**CCT4 (T-complex protein 1 subunit delta), Arabidopsis thaliana [Q9LV21]**

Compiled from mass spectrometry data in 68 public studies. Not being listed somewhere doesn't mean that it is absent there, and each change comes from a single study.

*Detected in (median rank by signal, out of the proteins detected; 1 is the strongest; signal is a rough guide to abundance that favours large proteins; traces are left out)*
embryo | #180 of 1900 (1 study)
cultured cells | #290 of 3500 (3 studies, 140 to 430)
cell suspension culture | #360 of 4800 (1 study)
root | #440 of 5700 (6 studies, 290 to 1300)
whole plant | #520 of 4600 (5 studies, 290 to 2000)
seed | #600 of 4600 (2 studies, 490 to 720)
seedling | #660 of 3900 (20 studies, middle half 490 to 910)
mature pollen | #650 of 3700 (1 study)
leaf epidermis (Arabidopsis thaliana with Fusarium graminearum) | #680 of 3600 (1 study)
dry seed | #660 of 2800 (1 study)
rosette | #620 of 2500 (5 studies, 350 to 1400)
leaf epidermis | #780 of 3700 (1 study)
leaf | #790 of 2800 (11 studies, middle half 720 to 1000)
shoot | #1100 of 4400 (5 studies, 450 to 1900)
seedling (Arabidopsis thaliana with Actinacidiphila cocklensis) | #1000 of 2400 (1 study)
seedling (Arabidopsis thaliana with Actinacidiphila bryophytorum) | #1000 of 2400 (1 study)

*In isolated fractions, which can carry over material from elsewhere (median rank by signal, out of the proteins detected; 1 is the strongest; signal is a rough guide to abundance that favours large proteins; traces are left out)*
cotyledon, soluble fraction | #140 of 1800 (1 study)
cell suspension culture, soluble fraction | #260 of 6000 (1 study)
leaf, endogenous peptides | #51 of 180 (1 study)
cultured cells, clathrin-coated vesicles | #420 of 3400 (1 study)
inflorescence, nuclei-enriched extract | #450 of 3200 (1 study)
leaf, membranes | #370 of 1500 (1 study)
seed, monosomes | #800 of 6300 (1 study)
seed, polysomes | #1200 of 5300 (1 study)

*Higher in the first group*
roots of Arabidopsis thaliana seedlings | G. diazotrophicus PAL5 volatiles (21 days) vs no volatiles | 3.4× (n=3)
seeds of Arabidopsis thaliana Col-0 | 26 h vs 6 h after imbibition | 1.8× (n=3)
rof1 rof2 double mutant Arabidopsis thaliana seedlings vs wild-type Arabidopsis thaliana seedlings | rof1 rof2 double mutant vs wild type, both at 22 °C | 1.5× (n=3)

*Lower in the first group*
seeds of Arabidopsis thaliana Col-0 | 72 h vs 48 h after imbibition | 2.9× (n=3)

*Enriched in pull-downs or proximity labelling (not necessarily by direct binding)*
anti-HA immunoprecipitates from Arabidopsis thaliana seedlings | 3HA-FBW2 pull-down vs Col-0 control | 4.8× (n=4)
anti-HA immunoprecipitates from Arabidopsis thaliana seedlings | 3HA-FBW2 pull-down in ago1-27 mutant vs Col-0 control | 5.2× (n=4)
anti-GFP pull-downs from 7-day-old Arabidopsis thaliana seedlings expressing AP-3β-GFP vs anti-GFP pull-downs from 7-day-old Arabidopsis thaliana seedlings expressing GFP | AP-3β-GFP pull-down vs GFP alone | 3.1× (n=2)
anti-GFP pull-downs from three-week-old Arabidopsis thaliana plants | SWP73B-YFP pull-down vs YFP-only control | 2.7× (n=6)

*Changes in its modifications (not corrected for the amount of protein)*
K11 ubiquitination (K-ε-GG) (Q9LV21): 10-day-old Arabidopsis thaliana seedlings | dexamethasone (10 µM, 6 h, VND7 induction) vs mock, in VND7-VP16-GR line | 1.6× lower (n=4)